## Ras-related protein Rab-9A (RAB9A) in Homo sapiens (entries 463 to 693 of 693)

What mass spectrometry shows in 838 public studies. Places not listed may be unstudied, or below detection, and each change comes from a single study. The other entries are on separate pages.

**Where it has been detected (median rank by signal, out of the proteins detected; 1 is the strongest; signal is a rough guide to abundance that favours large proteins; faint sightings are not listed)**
* SK-N-BE(2)-C cells [no. 3300 of 4700 (1 study)]
* OCI-AML3 cells [no. 3700 of 6000 (1 study)]
* head and neck squamous cell carcinoma tumor [no. 4600 of 9200 (1 study)]
* kidney cortex [no. 3800 of 6200 (1 study)]
* RS4;11 cells [no. 3700 of 5800 (1 study)]
* U2OS cells [no. 4200 of 7500 (6 studies, 2600 to 4400)]
* embryoid bodies [no. 4200 of 7200 (1 study)]
* LPS141 cells [no. 4000 of 6600 (1 study)]
* pancreas [no. 3900 of 6300 (2 studies, 3400 to 4300)]
* metastatic pancreatic ductal adenocarcinoma tumor [no. 4100 of 7000 (1 study)]
* osteoblasts [no. 4100 of 7100 (1 study)]
* right atrium [no. 3500 of 5200 (1 study)]
* prostate cancer organoids [no. 4200 of 7100 (1 study)]
* sperm [no. 3500 of 5000 (3 studies, 1300 to 3800)]
* OCI-AML5 cells [no. 3800 of 5900 (1 study)]
* A549 cells (Homo sapiens with Simian adenovirus Y25 with Severe acute respiratory syndrome coronavirus 2) [no. 4000 of 6400 (1 study)]
* iPSC-derived retinal pigment epithelium [no. 4300 of 7600 (1 study)]
* retinal pigment epithelium [no. 4200 of 7100 (1 study)]
* SNU-423 cells [no. 4100 of 6600 (1 study)]
* fibroblasts (Homo sapiens with Human betaherpesvirus 5) [no. 4100 of 6900 (1 study)]
* SNU-C5 cells (Homo sapiens with Escherichia coli) [no. 4800 of 9100 (1 study)]
* urothelial cells (Homo sapiens with BK polyomavirus) [no. 4400 of 7500 (1 study)]
* patient-derived tumoroids [no. 4100 of 6600 (1 study)]
* K029A cells [no. 4100 of 6600 (1 study)]
* urothelial cells [no. 4400 of 7500 (1 study)]
* mesenchymal stem cells [no. 4000 of 6300 (1 study)]
* Huh7 cells (Homo sapiens with MERS coronavirus) [no. 4200 of 6900 (1 study)]
* lentoid bodies [no. 4700 of 8700 (1 study)]
* HEK293 Flp-In cells [no. 4700 of 8400 (1 study)]
* LP-1 cells [no. 4600 of 8100 (1 study)]
* pancreatic neuroendocrine neoplasm [no. 4300 of 7000 (1 study)]
* HFFF-TERT fibroblasts (Homo sapiens with Human betaherpesvirus 5) [no. 4500 of 7800 (1 study)]
* hESC-derived organoids [no. 4300 of 7200 (1 study)]
* HFFF-TERT fibroblasts (Homo sapiens with human cytomegalovirus) [no. 3900 of 5800 (1 study)]
* SW1463 cells [no. 4800 of 8600 (1 study)]
* TIG-3 cells [no. 4200 of 6700 (1 study)]
* SNU-C5 cells [no. 4600 of 8000 (1 study)]
* KG-1a cells [no. 4000 of 6000 (1 study)]
* OCI-Ly1 cells [no. 4700 of 7900 (1 study)]
* MCF7 and T47D cells [no. 4500 of 7400 (1 study)]
* DAOY cells [no. 4400 of 7000 (1 study)]
* JJN-3 cells [no. 4900 of 8400 (1 study)]
* exocrine pancreas parenchyma [no. 4100 of 5900 (1 study)]
* Flp-In 293 cells [no. 4700 of 7700 (1 study)]
* Ishikawa cells [no. 4400 of 6800 (1 study)]
* NCI-H929 cells [no. 5000 of 8500 (1 study)]
* cultured cancer cells [no. 5000 of 8300 (1 study)]
* OPM-2 cells [no. 4900 of 8100 (1 study)]
* fibroblasts (Homo sapiens with Murine respirovirus) [no. 4700 of 7300 (1 study)]
* Hep3B2.1-7 cells [no. 4400 of 6600 (1 study)]
* osteosarcoma cells [no. 4700 of 7100 (1 study)]
* A-498 cells [no. 4900 of 7400 (1 study)]
* KBM-7 cells [no. 5000 of 7500 (1 study)]
* bone marrow mesenchymal stem cells [no. 4900 of 7100 (1 study)]
* hippocampal graft (Homo sapiens with Mus musculus) [no. 5200 of 7600 (1 study)]
* pancreatic tumor [no. 5400 of 8200 (2 studies, 5100 to 5800)]
* Merkel cell carcinoma xenograft tumor (Homo sapiens with Mus musculus) [no. 6200 of 11000 (1 study)]
* mammary xenograft tumor (Homo sapiens with Mus musculus) [no. 5600 of 8300 (1 study)]

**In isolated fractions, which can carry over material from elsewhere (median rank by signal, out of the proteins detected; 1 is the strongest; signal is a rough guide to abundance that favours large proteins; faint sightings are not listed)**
* SUM159PT cells, lipid droplets [no. 56 of 620 (1 study)]
* THP-1 macrophages, lipid droplets [no. 130 of 1600 (1 study)]
* K562 cells, lysosomes [no. 260 of 3700 (1 study)]
* HEK293T cells, lysosomes [no. 220 of 2700 (1 study)]
* ARPE-19 cells, late endosomes [no. 230 of 2400 (1 study)]
* A549 cells, late endosomes (Homo sapiens with Influenza A virus) [no. 500 of 7200 (1 study)]
* P493-6 cells, membranes [no. 360 of 2700 (1 study)]
* K562 cells, lysosomal insoluble fraction [no. 500 of 3600 (1 study)]
* SHEP21N cells, membranes [no. 510 of 3200 (1 study)]
* HEK293 cells, mitochondria [no. 810 of 6900 (3 studies, 470 to 950)]
* C91/PL cells, virions (Homo sapiens with Human T-lymphotropic virus 1) [no. 500 of 2100 (1 study)]
* ARPE-19 cells, early endosomes [no. 560 of 2600 (1 study)]
* HEK293 cells, exported nanoparticle-condensate complexes [no. 580 of 2500 (1 study)]
* HEK293T cells, REEP5-positive ER membrane vesicles [no. 720 of 3700 (1 study)]
* lung adenocarcinoma cell lines, membranes [no. 570 of 2200 (1 study)]
* SH-SY5Y cells, plasma membrane [no. 830 of 4600 (1 study)]
* HEK293F cells, microsomes [no. 740 of 3500 (1 study)]
* MRC-5 cells, membranes [no. 680 of 2800 (1 study)]
* HEK293T cells, mitochondria [no. 690 of 2900 (1 study)]
* A549 cells, early endosomes (Homo sapiens with Influenza A virus) [no. 1100 of 7400 (1 study)]
* myoblasts, membranes [no. 710 of 3000 (1 study)]
* NB-EBC1 cells, plasma membrane [no. 970 of 5000 (1 study)]
* engineered vascular tissue, ECM-enriched extract (guanidine) [no. 1300 of 7800 (1 study)]
* iPSC-derived astrocytes, extracellular vesicles [no. 760 of 2700 (1 study)]
* SK-N-AS cells, plasma membrane [no. 980 of 4400 (1 study)]
* IMR-5 cells, plasma membrane [no. 1000 of 4500 (1 study)]
* brain white matter, myelin [no. 1100 of 4600 (1 study)]
* rhabdomyosarcoma cells, membranes [no. 1100 of 4500 (1 study)]
* engineered vascular tissue, soluble extract [no. 1600 of 8100 (1 study)]
* HEK293F cells, cytoplasm [no. 1400 of 5700 (1 study)]
* retinal pigment epithelium, mitochondria-enriched fraction [no. 1200 of 4100 (1 study)]
* NLF cells, plasma membrane [no. 1300 of 4300 (1 study)]
* SK-N-BE(2)-C cells, plasma membrane [no. 1400 of 4900 (1 study)]
* IMR-90 cells, soluble fraction [no. 1800 of 7100 (1 study)]

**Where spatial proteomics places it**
* endoplasmic reticulum [MRC-5 cells, fibroblasts, liver, SGBS adipocytes, A549 cells]
* plasma membrane [U2OS cells, iNeurons]
* Golgi apparatus, including endosome and lysosome [MCF7 cells, NCI-H322 cells, U251 cells]

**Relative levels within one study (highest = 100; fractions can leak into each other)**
* BT-549 cells 100, MCF7 cells 74, HCC1187 cells 69, HCC1937 cells 68, down to HCC1569 cells 56
* SUM149PT cells 100, MDA-MB-157 cells 86, T47D cells 74, HCC1419 cells 74, down to HCC1143 cells 45
* HCC1937 cells 100, SUM185PE cells 88, BT-549 cells 87, MDA-MB-468 cells 75, down to HCC1599 cells 42
* foreskin fibroblasts 100, induced pluripotent stem cells 74, embryoid bodies 55
* embryoid bodies 100, embryonic stem cells 75, foreskin fibroblasts 44
* SD-1 cells 100, SET-2 cells 31, U-937 cells 29, PL-21 cells 28, down to THP-1 cells 9
* SH-4 cells 100, SK-MEL-3 cells 88, SK-MEL-1 cells 81, G-361 cells 68, down to A375 cells 47
* CCRF-SB cells 100, COG-LL-356h cells 90, Kasumi-10 cells 64, MHH-CALL-3 cells 61, down to HPB-ALL cells 26
* foreskin fibroblasts 100, 2102Ep cells 55, embryonic stem cells 35
* HEK293T cells 100, SK-N-AS cells 65, CAL-33 cells 55, Jurkat cells 43
* adipocytes 100, white adipose tissue 76, stromal vascular fraction 33
* RPE1 cells 100, HEK293T cells 88, HCT116 cells 60, U2OS cells 38
* HLE cells 100, HuH-6 cells 82, HLF cells 73, PLC/PRF/5 cells 68, down to SNU-182 cells 15
* NCI-H1975 cells 100, SK-MEL-2 cells 99, A431 cells 65, K562 cells 59, down to LPS141 cells 27
* MIA PaCa-2 cells 100, SW1990 cells 33, HPAC cells 28, Panc 10.05 cells 25, down to AsPC-1 cells 8
* HLE cells 100, Huh-6 cells 82, HLF cells 72, PLC/PRF/5 cells 68, down to SNU-182 cells 15
* SK-OV-3 cells 100, JHOC-5 cells 99, ES-2 cells 43, IGROV1 cells 40, down to KURAMOCHI cells 14
* fractions of HEK293T cells: REEP5-positive ER membrane vesicles 100, microsomes 38, whole 15
* fractions of HEK293T cells: SEC61b-positive ER membrane vesicles 100, microsomes 39, whole 16
* fractions of MDA-MB-231 cells: small extracellular vesicles 100, blebbisomes 40, motile vesicles 20, large extracellular vesicles 14

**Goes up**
* human 1BR3-hTERT immortalized fibroblasts | 6 Gy irradiation (48 h) vs untreated, in PBRM1 knockout cells | 1.3x (n=2)
* migrasomes purified from human 786-O renal carcinoma cells | ITM2B knockdown vs control | 1.8x (n=3)
* human A549 cells | NS1 G184R vs NS1 G184 virus (dsRNA-binding mutant, F103/M106 background) | quantified only in dsRBD mutant FM G184R (n=6)
* primary human coronary artery endothelial cells cultured for 7 days | 1% O2 vs 20% O2 for 7 days | 2x (n=5)
* cultured human cells (FamC set) | Torin plus ATR inhibitor vs Torin alone | 1.6x (n=4)
* cultured human cells (FamB set) | Torin plus ATR inhibitor vs Torin alone | 1.5x (n=4)
* cultured human cells | STM METTL3 inhibitor vs DMSO | 1.4x (n=4)
* human neocortex-derived neuroepithelial stem cell cultures | 60 days of differentiation vs undifferentiated stem cells | 2x (n=3)
* human neocortex-derived neuroepithelial stem cell cultures | 120 days of differentiation vs undifferentiated stem cells | 1.6x (n=2)
* adipocytes differentiated in culture from stromal vascular fraction cells of human subcutaneous adipose tissue | rosiglitazone vs solvent control | 1.6x (n=7)
* embryoid bodies differentiated from human HS980 embryonic stem cells vs human HS980 embryonic stem cells | embryoid body differentiation vs undifferentiated stem cells | 1.3x (n=3)
* human gingival fibroblasts cultured in vitro | HSV-1 infection 48 h vs 0 h | 1.6x (n=3)
* human gingival fibroblasts cultured in vitro | HSV-1 infection 72 h vs 0 h | 1.9x (n=3)
* patient-derived GNS166 glioma stem cells cultured as adherent neural stem cell cultures | 5 µM FRB44 vs untreated | 1.8x (n=4)
* patient-derived GNS166 glioma stem cells cultured as adherent neural stem cell cultures | 5 µM FRB56 vs untreated | 1.7x (n=4)
* human HCC827 lung adenocarcinoma cells | gefitinib-resistant HCC827/GR vs parental HCC827 | 2.6x (n=3)
* human HEK293 cells | MRPS27 knockout vs wild type | 1.6x (n=4)
* human HEK293 wild-type cells | hypoxia (1% O2, 1 week) vs normoxia (21% O2) | 1.6x (n=3)
* human HEK cells with inducible His-tagged SPG7 | doxycycline-induced SPG7 E409Q vs uninduced (DMSO) | 1.6x (n=5)
* extracellular vesicles from human HEK-293T cells | TSPAN3 overexpression vs CD63 overexpression | 1.7x (n=3)
* human HEK293T cells | MLN4924 vs DMSO in complete medium | 1.5x (n=4)
* human HEK293T cells | MG132 vs DMSO in cysteine-free medium | 2.8x (n=4)
* human HEK293T cells | MLN4924 vs DMSO in cysteine-free medium | 1.6x (n=4)
* human induced pluripotent stem cells undergoing hepatogenic differentiation | day 12 of HC3X differentiation vs day 0 undifferentiated | 1.5x (n=4)
* human HFF-1 foreskin fibroblasts | HCMV infection (48 h) vs mock, in wild-type cells | 1.8x (n=4)
* human HFFF-TERT fibroblasts | C6L-deleted vs wild-type vaccinia virus infection (12 h) | 1.4x (n=3)
* human HFFF-TERT telomerase-immortalised foreskin fibroblasts | MVA infection with cytosine arabinoside (18 h) vs mock-infected | 1.4x (n=2)
* human Huh7 hepatoma cells | 10 mM FAC with copper vs untreated | 1.5x (n=4)
* human imBMEP-A immortalized bone marrow erythroid progenitor cells | day 7 vs day 0 of differentiation | 2.1x (n=8)
* induced hepatocytes differentiated from human iPSCs in culture vs human induced pluripotent stem cells | induced hepatocytes vs iPSCs, both control | 1.6x (n=5)
* human induced pluripotent stem cells differentiated into keratinocytes in culture | day 17 of differentiation vs day 0 | 1.6x (n=5)
* macrophages differentiated from human induced pluripotent stem cells | IFNγ plus LPS (48 h) vs untreated | 1.9x (n=3)
* macrophages differentiated from human induced pluripotent stem cells | IFNγ plus LPS vs IL-4 (48 h) | 1.9x (n=3)
* human Ff-I01 iPSCs differentiated into hepatocyte-like cells in 2D culture | day 4 of differentiation vs day 0 iPSCs | 1.6x (n=2)
* human Ff-I01 iPSCs differentiated into hepatocyte-like cells in 2D culture | day 7 of differentiation vs day 0 iPSCs | 2x (n=3)
* human Ff-I01 iPSCs differentiated into hepatocyte-like cells in 2D culture | day 9 of differentiation vs day 0 iPSCs | 1.5x (n=3)
* human Ff-I01 iPSCs differentiated into hepatocyte-like cells in 2D culture | day 11 of differentiation vs day 0 iPSCs | 1.5x (n=3); this study has 3 more such comparisons
* human K562 chronic myeloid leukemia cells and their imatinib-resistant derivative ImR | imatinib-resistant ImR vs parental K562, both drug-free | 1.3x (n=4)
* human K562 cells | 10-fold excess cysteine vs complete medium (24 h) | 1.8x (n=4)
* adjacent non-tumour kidney tissue from patients with chromophobe renal cell carcinoma | chromophobe renal cell carcinoma tumour vs adjacent healthy kidney tissue | 3.1x (n=10)
* immortalized human KM155C25 skeletal muscle satellite cells | differentiation day 1 (24 h) vs proliferating myoblasts (day -1) | 1.4x (n=3)
* human LM3 hepatocellular carcinoma cells | MALAT1 knockdown vs negative control | 1.8x (n=3)
* membrane proteins from human lung adenocarcinoma cell lines | CL1-5 cell line vs CL1-0 cell line | 1.6x (n=3)
* monocyte-derived myeloid cells from healthy human blood donors vs monocytes from healthy human blood donors | M1 macrophages vs monocytes | 2x (n=3)
* human MCF7 breast cancer cells | STARD7 shRNA knockdown vs control shRNA | 1.5x (n=3)
* human MCF7 breast cancer cells | long-term estrogen-deprived (LTED) vs parental, both serum-starved and unstimulated | 1.5x (n=3)
* human MCF7 breast cancer cells | tamoxifen-resistant (TAMR) vs parental, both serum-starved and unstimulated | 1.6x (n=3)
* human MDA-MB-231 breast cancer cells | palbociclib (7 days) vs DMSO, in serum-containing medium | 1.9x (n=2)
* human MDA-MB-231 breast cancer cells | palbociclib (7 days) vs DMSO, serum-free medium for the last 24 h | 1.8x (n=3)
* human MDA-MB-231 triple-negative breast cancer cells | radioresistant vs parental (radiosensitive) | 2.1x (n=3)
* human OE33 oesophageal adenocarcinoma cells | radioresistant OE33R vs parental radiosensitive OE33P | 2.1x (n=4)
* human PaTu-8902 pancreatic cancer cells | 500 nM brequinar (7 days) vs DMSO | 1.5x (n=3)
* human PaTu-8902 pancreatic cancer cells | 5 uM brequinar (7 days) vs DMSO | 1.6x (n=3)
* human PaTu-8988T pancreatic cancer cells | 5 uM brequinar (24 h) vs DMSO | 1.4x (n=3)
* human ReNcell neural stem cells differentiated into neurons | day 3 vs day 0 of neuronal induction, 2D culture | 1.9x (n=2)
* human ReNcell neural stem cells differentiated into neurons | day 8 vs day 0 of neuronal induction, 2D culture | 2.3x (n=2)
* human ReNcell neural stem cells differentiated into neurons | day 18 vs day 0 of neuronal induction, 2D culture | 2.1x (n=2)
* human ReNcell neural stem cells differentiated into neurons | day 3 vs day 0 of neuronal induction, 3D culture | 1.5x (n=2); this study has 2 more such comparisons
* human RPE1 cells arrested in G1 with palbociclib | enlarged cells vs contact-inhibited cells, both in palbociclib for 6 days | 1.4x (n=3)
* human SH-SY5Y neuroblastoma cells | retinoic acid in 10% FBS for 6 days vs undifferentiated | 2x (n=3)
* human SH-SY5Y neuroblastoma cells | differentiation for 10 days vs undifferentiated, wild type | 1.9x (n=3)
* in vitro stimulated primary human T cells | chronic vs acute stimulation at day 6 | 3.1x (n=3)
* PMA-differentiated human THP-1 macrophages vs human THP-1 cells | PMA-differentiated M0 macrophages vs undifferentiated THP-1 monocytes | 2.6x (n=3)

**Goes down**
* human 22Rv1 prostate cancer cells vs human RWPE-1 benign prostate epithelial cells | 22Rv1 prostate cancer cells vs benign RWPE-1 cells, both in MEM | 2.4x (n=3)
* human A375 melanoma cells | BRAF inhibitor-resistant vs sensitive A375 cells | quantified only in Sensitive (n=3)
* human A549 cells | PR8 wild-type influenza A virus infection vs mock | quantified only in mock (n=6)
* embryoid bodies differentiated from human hi12 iPSCs vs human hi12 induced pluripotent stem cells | embryoid bodies vs iPSCs | 1.3x (n=3)
* extracellular vesicles from human HEK-293T cells | TSPAN2 overexpression vs CD63 overexpression | 2.2x (n=3)
* human HFFF-TERT fibroblasts | MG132 (from 2 h after infection) vs no MG132, in vaccinia virus infection at 12 h | 1.8x (n=3)
* H9 human embryonic stem cells differentiating into induced neurons by NGN2 induction | day 4 vs day 0 of neuronal differentiation | 1.6x (n=2)
* H9 human embryonic stem cells differentiating into induced neurons by NGN2 induction | day 6 vs day 0 of neuronal differentiation | 1.8x (n=2)
* H9 human embryonic stem cells differentiating into induced neurons by NGN2 induction | day 8 vs day 0 of neuronal differentiation | 1.8x (n=2)
* H9 human embryonic stem cells differentiating into induced neurons by NGN2 induction | day 10 vs day 0 of neuronal differentiation | 1.8x (n=2)
* H9 human embryonic stem cells differentiating into induced neurons by NGN2 induction | day 12 vs day 0 of neuronal differentiation | 1.9x (n=2)
* human induced pluripotent stem cells 201B7 vs human dermal fibroblasts HDF1388 in culture | iPSC 201B7 vs parental dermal fibroblasts | 1.7x (n=3)
* human NGN3-inducible iPSC-derived neurons (NGN3m line) differentiated in culture | day 3 vs day 0 of doxycycline-induced NGN3 differentiation | 1.6x (n=3)
* human K029A melanoma cells | chronic BRAF-inhibitor resistant vs parental, both DMSO-treated | 3.8x (n=3)
* human LNCaP prostate cancer cells vs human RWPE-1 benign prostate epithelial cells | LNCaP prostate cancer cells vs benign RWPE-1 cells, both in MEM | 2x (n=3)
* monocyte-derived myeloid cells from healthy human blood donors | CAF-induced MDSC vs immature dendritic cells | 2.1x (n=3)
* human SH-SY5Y neuroblastoma cells | differentiated vs undifferentiated, wild type | 1.9x (n=3)
* formalin-fixed paraffin-embedded soft tissue sarcoma tumours from patients | synovial sarcoma vs undifferentiated pleomorphic sarcoma | 1.5x (n=8)
* human pluripotent stem cells differentiating into cerebral organoids | 8 days vs 0 min of differentiation | 1.4x (n=4)

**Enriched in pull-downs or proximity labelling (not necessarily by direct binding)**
* streptavidin pull-downs of mitochondrial fractions from human cultured cells expressing TurboID (BF) fusions | ATP5A pull-down vs mitochondrial-targeted control, empty vector, DMSO | 2.6x (n=3)
* GFP pull-downs from human cultured epithelial cells | TXNDC15-GFP pull-down vs control IP | 21x (n=2)
* streptavidin pull-downs of BioID-labelled proteins from human Flp-In T-REx 293 cells | RPAP3 BioID vs EGFP BioID, with FBS | 2.5x (n=3)
* streptavidin pull-downs of BioID-labelled proteins from human Flp-In T-REx 293 cells | RPAP3 BioID vs EGFP BioID, starvation | 2.1x (n=3)
* streptavidin pull-downs of BioID-labelled proteins from human Flp-In T-REx 293 cells | UXT BioID vs EGFP BioID, with FBS | 2.2x (n=3)
* anti-FLAG pull-downs from human HaCaT keratinocytes expressing FLAG-tagged dengue virus envelope protein | E273T envelope pull-down vs control pull-down | 5.5x (n=3)
* streptavidin pull-downs of APEX2-biotinylated proteins from human HEK293 Flp-In cells | DOR-APEX2 pull-down vs cytoplasmic GFP-APEX2 pull-down, both with non-targeting siRNA | 2.7x (n=3)
* anti-FLAG pull-downs from human HEK293 cells | PKA C alpha W197R pull-down vs negative control | 5.6x (n=2)
* lysosome immunoprecipitations from human 293T cells expressing tagged TMEM192 | TMEM192-3xHA vs TMEM192-2xFLAG IP, in TECPR2 mutant cells | 3.2x (n=4)
* streptavidin pull-downs of APEX2-biotinylated proteins from human HEK293T cells | late endosome/lysosome APEX2 (LAMTOR1) vs cytosolic APEX2 (NES) | 3.6x (n=3)
* StcE E447D mucin pull-downs from human K562 leukemia cell lysate vs human K562 leukemia cell lysate | StcE E447D pull-down vs unenriched lysate | 7.6x (n=3)

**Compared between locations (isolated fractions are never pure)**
* Homo sapiens | embryonal carcinoma cells vs foreskin fibroblasts | 1.7x lower (n=3)
* Homo sapiens A549 cells | late vs early endosomes, infected without amphotericin B | 2.8x higher (n=3)
* Homo sapiens | primary adipocytes vs stromal vascular fraction | 3x higher (n=7)
* Homo sapiens | embryonic stem cells vs foreskin fibroblasts | 2.8x lower (n=3)
* Homo sapiens | fibroblasts vs iPSCs | 1.4x higher (n=3)
* Homo sapiens | foreskin fibroblasts vs HS980 embryonic stem cells | 1.7x lower (n=3)
* Homo sapiens foreskin fibroblasts | nuclear vs cytoplasmic fraction, mock-infected | 2.2x lower (n=3)
* Homo sapiens HEK293F cells | nuclear fraction vs cytoplasmic fraction | 2.3x lower (n=4)
* human HEK293T cells expressing cleavable epitope-tagged REEP5 | microsomes vs cell lysate | 2.3x higher (n=3)
* human HEK293T cells expressing cleavable epitope-tagged SEC61b | microsomes vs cell lysate | 2.3x higher (n=3)
* Homo sapiens | HepG2 cells vs PH5CH hepatocytes | 1.6x lower (n=3)
* Homo sapiens | HLE cells vs PH5CH hepatocytes | 2.2x higher (n=3)
* extracellular vesicles from conditioned medium of human Jurkat cells | 100,000 g pellet vs 10,000 g pellet | 1.9x higher (n=3)
* Homo sapiens | KURAMOCHI vs OVSAHO cells | 1.8x lower (n=6)
* Homo sapiens | KURAMOCHI vs NIHOVCAR3 cells | 1.9x lower (n=6)
* Homo sapiens | KURAMOCHI vs CAOV3 cells | 2.6x lower (n=6)
* Homo sapiens | MCF-7 vs HEK293 cells | 4.1x lower (n=3)
* extracellular vesicles from human MDA-MB-231 breast cancer cells | MoVes vs small EVs | 4.7x lower (n=3)
* Homo sapiens | SCC-25 cells vs HSC-6 cells | quantified only in SCC-25 (n=3)
* Homo sapiens | fibroblast-like synoviocytes vs mesenchymal stromal cells | 1.6x higher (n=5)
* Homo sapiens | type 2 vs type 1 fibres, before training | 2.8x lower (n=4)
* Homo sapiens | whole adipose tissue vs stromal vascular fraction | 2.3x higher (n=7)

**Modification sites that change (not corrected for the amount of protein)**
* S179 phosphorylation (P51151): washed blood platelets from healthy adult volunteers | CRP-XL (10 µg/ml, 5 min) vs resting | 1.4x lower (n=5)